LPC 26:1

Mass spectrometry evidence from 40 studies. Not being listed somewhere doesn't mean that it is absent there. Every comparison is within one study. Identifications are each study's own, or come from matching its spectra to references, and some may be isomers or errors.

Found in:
- blood plasma (Mus musculus): 4 studies
- liver (Mus musculus): 4 studies
- blood serum (Homo sapiens): 3 studies
- blood plasma (Homo sapiens): 3 studies
- sciatic nerve (Mus musculus): 3 studies
- cerebral cortex (Mus musculus): 2 studies
- basal ganglia (Mus musculus): 2 studies
- cerebellum (Mus musculus): 2 studies
- hypothalamus (Mus musculus): 2 studies
- medulla (Mus musculus): 2 studies
- midbrain (Mus musculus): 2 studies
- pons (Mus musculus): 2 studies
- thalamus (Mus musculus): 2 studies
- blood serum (Rattus norvegicus): 2 studies
- blood plasma (Rattus norvegicus): 2 studies
- blood serum (Bos taurus): 1 study
- urine (Homo sapiens): 1 study
- Huh-7 Lok cells (Homo sapiens): 1 study
- esophagus (Homo sapiens): 1 study
- 22Rv1 cells (Homo sapiens): 1 study
- induced pluripotent stem cells (Homo sapiens): 1 study
- pluripotent stem cells (Homo sapiens): 1 study
- definitive endoderm (Homo sapiens): 1 study
- anterior foregut endoderm (Homo sapiens): 1 study
- lung progenitor cells (Homo sapiens): 1 study
- superior frontal white matter (Homo sapiens): 1 study
- superior parietal white matter (Homo sapiens): 1 study
- MIA PaCa-2 cells (Homo sapiens): 1 study
- iPSC-derived microglia (Homo sapiens): 1 study
- RCC4 cells (Homo sapiens): 1 study
- feces (Mus musculus): 1 study
- blood serum (Mus musculus): 1 study
- dorsal root ganglion (Mus musculus): 1 study
- macrophages (Mus musculus): 1 study
- skeletal muscle (Mus musculus): 1 study
- kidney (Mus musculus): 1 study
- ear skin (Mus musculus): 1 study
- lung (Mus musculus): 1 study
- brain (Mus musculus): 1 study
- microglia (Mus musculus): 1 study
- bone marrow-derived macrophages (Mus musculus): 1 study
- cortex (Mus musculus): 1 study
- blood serum (Oncorhynchus mykiss): 1 study
- liver (Rattus norvegicus): 1 study

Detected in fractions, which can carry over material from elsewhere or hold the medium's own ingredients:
- endometrial mesenchymal stem cells, culture medium (Homo sapiens): 1 study

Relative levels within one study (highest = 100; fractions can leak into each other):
- Mus musculus: medulla 100, pons 83, cerebellum 46, thalamus 46, down to hippocampus 1

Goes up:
- plasma of mice bearing A375 human melanoma xenografts; LCT-MCT ketogenic diet vs control diet: 1.7-fold (n=10)
- plasma of mice bearing WM3000 human melanoma xenografts; LCT-MCT ketogenic diet vs control diet: 2.2-fold (n=12)
- plasma of mice bearing WM3311 human melanoma xenografts; LCT-MCT ketogenic diet vs control diet: 1.7-fold (n=10)
- plasma of mice bearing WM47 human melanoma xenografts; long-chain triglyceride ketogenic diet vs control diet: 2-fold (n=7)
- plasma of mice bearing WM47 human melanoma xenografts; LCT-MCT ketogenic diet vs control diet: 3.8-fold (n=7)
- liver of male C57BL/6J mice; aged (112 weeks) vs young (8 weeks): 1.7-fold (n=5)

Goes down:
- blood plasma of mice; db/db diabetic vs db/m control: 2.4-fold (n=5)
- esophageal biopsy tissue from patients; esophageal adenocarcinoma vs healthy normal esophagus: 2.3-fold (n=10)
- postmortem superior frontal white matter of human brain; FTD with GRN mutation vs controls: 1.9-fold (n=6)

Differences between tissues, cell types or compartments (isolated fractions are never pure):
- brain regions of 92-week-old wild-type C57BL/6N mice; cerebellum vs cerebral cortex: 21-fold higher (n=16)